**Caenorhabditis elegans CELE_Y95B8A.8, DZF domain-containing protein**

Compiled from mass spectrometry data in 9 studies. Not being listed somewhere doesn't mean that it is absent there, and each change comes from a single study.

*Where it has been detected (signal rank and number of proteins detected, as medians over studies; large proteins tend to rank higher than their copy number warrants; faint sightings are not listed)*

young adult | no. 2100 of 5200 (2 studies, 1500 to 2800)
whole organism | no. 2000 of 4100 (2 studies)
dauer larva | no. 2000 of 3100 (1 study)
larva | no. 2100 of 3300 (1 study)
whole body | no. 3000 of 5100 (3 studies, 2600 to 3300)

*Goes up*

added Hsp16.2 vs no added chaperone, in insoluble fraction of lysate from non-synchronized hsp-17 deletion Caenorhabditis elegans heated at 37 °C: 2.3-fold (n=4)

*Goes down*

cisplatin (300 ug/ml, 6 h) vs untreated, in 1-day-old adult Caenorhabditis elegans wild-type worms: 1.7-fold (n=4)